GSTF10 Glutathione S-transferase F10 in Arabidopsis thaliana

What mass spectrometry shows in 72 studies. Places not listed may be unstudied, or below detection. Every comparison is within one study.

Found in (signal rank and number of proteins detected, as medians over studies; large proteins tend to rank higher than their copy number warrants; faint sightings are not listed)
* root: no. 67 of 4800 (7 studies, 15 to 290)
* seedling (Arabidopsis thaliana with Actinacidiphila cocklensis): no. 120 of 2400 (1 study)
* cultured cells: no. 170 of 3500 (3 studies, 62 to 180)
* leaf epidermis (Arabidopsis thaliana with Fusarium graminearum): no. 180 of 3600 (1 study)
* leaf epidermis: no. 200 of 3700 (1 study)
* seedling (Arabidopsis thaliana with Actinacidiphila bryophytorum): no. 180 of 2400 (1 study)
* leaf trichomes: no. 120 of 940 (1 study)
* whole plant: no. 290 of 4600 (5 studies, 54 to 380)
* seedling: no. 280 of 3800 (20 studies, middle half 130 to 460)
* rosette: no. 320 of 3100 (4 studies, 270 to 420)
* shoot: no. 410 of 4100 (6 studies, 39 to 920)
* leaf: no. 340 of 2100 (17 studies, middle half 260 to 430)
* cell suspension culture: no. 640 of 4800 (1 study)
* seed: no. 3000 of 7800 (1 study)

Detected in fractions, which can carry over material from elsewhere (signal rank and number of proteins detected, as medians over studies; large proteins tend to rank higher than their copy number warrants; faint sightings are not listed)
* hypocotyl, cytosol: no. 88 of 2900 (1 study)
* leaf, Golgi apparatus: no. 85 of 730 (1 study)
* leaf apoplast, apoplastic fluid (Arabidopsis thaliana with Albugo candida): no. 150 of 2000 (1 study)
* leaf apoplast, apoplastic fluid (Arabidopsis thaliana with Albugo laibachii): no. 160 of 2000 (1 study)
* cell suspension culture, soluble fraction: no. 380 of 6000 (1 study)
* leaf, thylakoid membranes: no. 220 of 2000 (1 study)
* leaf, apoplastic fluid: no. 250 of 1300 (1 study)
* leaf apoplast, apoplastic fluid: no. 260 of 1400 (2 studies, 250 to 280)
* leaf, membranes: no. 460 of 2600 (1 study)
* cotyledon, soluble fraction: no. 410 of 1800 (1 study)
* chloroplasts: no. 780 of 3700 (1 study)
* root, plasma membrane: no. 1400 of 4800 (1 study)

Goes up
* hypk-1 mutant vs wild type — leaves of Arabidopsis thaliana plants — 1.5× (n=3)
* hypk-3 mutant vs wild type — leaves of Arabidopsis thaliana plants — 1.6× (n=3)
* 48 h vs 26 h after imbibition — seeds of Arabidopsis thaliana Col-0 — 4.6× (n=3)
* 72 h vs 48 h after imbibition — seeds of Arabidopsis thaliana Col-0 — 3.1× (n=3)
* imbibed (48 h) vs freshly harvested seeds, polysomal fraction — seeds of Arabidopsis thaliana accession Col-0 — 11× (n=3)
* snap33-1 mutant vs wild type — 12-day-old Arabidopsis thaliana seedlings — 1.6× (n=3)
* proUBQ10::sfGFP-MfnG (OMY-producing) vs wild type — shoots of 14-day-old Arabidopsis thaliana seedlings grown on MS Gelzan plates — 1.7× (n=3)
* nitrogen starvation vs control with nitrogen — Arabidopsis thaliana Col-0 plants — 1.7× (n=4)
* nitrogen starvation vs control with nitrogen, in atg5 knockout — Arabidopsis thaliana plants — 1.9× (n=4)
* nitrogen starvation vs control with nitrogen, in atg7 knockout — Arabidopsis thaliana plants — 1.7× (n=4)
* nitrogen starvation vs control with nitrogen, in atg8 nine-gene mutant — Arabidopsis thaliana plants — 1.6× (n=4)

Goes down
* phosphate vs phosphate-starved — Arabidopsis thaliana suspension cell cultures — 2× (n=4)
* Cvi-0 vs Col-0, imbibed seeds, polysomal fraction — seeds of Arabidopsis thaliana accession Cvi-0 vs seeds of Arabidopsis thaliana accession Col-0 — 4× (n=3)

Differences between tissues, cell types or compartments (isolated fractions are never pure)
* purified trichomes vs trichome-depleted leaf — Arabidopsis thaliana — 5.6× lower (n=4)

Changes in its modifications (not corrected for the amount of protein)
* K210 ubiquitination (K-ε-GG) (P42761): dexamethasone (10 µM, 6 h, VND7 induction) vs mock, in VND7-VP16-GR line — 10-day-old Arabidopsis thaliana seedlings — 1.9× lower (n=4)